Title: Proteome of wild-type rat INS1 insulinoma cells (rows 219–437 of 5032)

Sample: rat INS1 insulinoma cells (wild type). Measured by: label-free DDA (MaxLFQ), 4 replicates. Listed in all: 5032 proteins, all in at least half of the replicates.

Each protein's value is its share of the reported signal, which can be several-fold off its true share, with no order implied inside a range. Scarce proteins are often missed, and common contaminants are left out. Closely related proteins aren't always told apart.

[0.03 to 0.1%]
  Acadvl
  Acta1/Actc1/Actg2/…
  Actn1
  Aimp1
  Aldh9a1
  Alyref
  Ampd2
  Anp32a
  Anp32b
  Anxa4
  Arg1
  Arhgap1
  Asns
  Atp1b1
  Atp2a2
  Atp2a3
  Atp5f1c
  Atp5pb
  Baz1b
  Bcap31
  Btf3
  Cacybp
  Camk2b
  Cand1
  Canx
  Caprin1
  Cbr1
  Cbx3
  Cdc37
  Cdc42
  Chd4
  Chga
  Chgb
  Copa
  Coro1c
  Crmp1
  Cse1l
  Csnk2a1
  Ctnna1
  Dbn1
  Dctn1
  Ddx1
  Ddx17
  Ddx21
  Dhx9
  Dnm1l
  Eif3b
  Eif3i
  Eif4h
  Elavl1
  Eno2
  Epb41l2
  Erp29
  Erp44
  Ezr
  Fabp5
  Fam120a
  Fbl
  Fdps
  Fen1
  Fkbp4
  Fus
  Gaa
  Ganab
  Glrx3
  Gmps
  Gnao1
  Gnb2
  Gspt1
  Hadhb
  Hdlbp
  Hip1r
  Hist1h2bh
  Hnrnpc
  Hnrnpd
  Hnrnpf
  Hnrnpul2
  Hspe1
  Hyou1
  Idh2
  Ilf3
  Immt
  Khsrp
  Kif5b
  Lars1
  Lasp1
  Lonp1
  Lrrc59
  Mapre1
  Mapt
  Mars1
  Mcm3
  Mcm4
  Mcm6
  Mcm7
  Mthfd1
  Muc13
  Myef2
  Myo1b
  Nans
  Nasp
  Ndufv3
  Nnt
  Nolc1
  Nop56
  Npepps
  Nsfl1c
  Nucb2
  Numa1
  Otub1
  Oxct1
  Pa2g4
  Pak2
  Pbld
  Pc
  Pcbp2
  Pcsk1
  Pcsk2
  Pdap1
  Pdia6
  Pdxk
  Peg3
  Pfn1
  Pgd
  Phb1
  Phb2
  Plec
  Ppa1
  Ppib
  Prpf19
  Prpf8
  Psma1
  Psma7
  Psmc1
  Psmc2
  Psmc4
  Psmd2
  Psmd7
  Pycr2
  Pygb
  Q5U2Q3 – Ester hydrolase C11orf54 homolog
  Rab1A
  Raly
  Ranbp1
  Ranbp2
  Rangap1
  Rars1
  Rbbp7
  Rbm14
  Rbmx
  Rpl12
  Rpl13a
  Rpl15
  Rpl18
  Rpl18a
  Rpl19
  Rpl23
  Rpl24
  Rpl29
  Rpl31
  Rpl35
  Rpl36a
  Rpl9
  Rplp1
  Rps13
  Rps14
  Rps16
  Rps24
  Rps3
  Rps5
  Rpsa
  Rtcb
  Safb
  Sars1
  Sdha
  Sec23b
  Serbp1
  Sf3a1
  Sf3b2
  Slc25a3
  Smc3
  Snrnp200
  Snrnp70
  Srrm2
  Srsf3
  Srsf6
  Srsf7
  Ssb
  St13
  Stxbp1
  Suclg1
  Sumo2
  Tardbp
  Tfrc
  Thop1
  Tmpo
  Tomm34
  Top1
  Tpm4
  Tpr
  Tra2b
  Trap1
  Trim28
  Tubb2a
  Tufm
  Txn
  Txnl1
  Uggt1
  Umps
  Upf1
  Uqcrc1
  Usp14
  Usp5
  Vat1
  Vcl
  Vdac2
  Wars1
  Ybx1
  Ywhah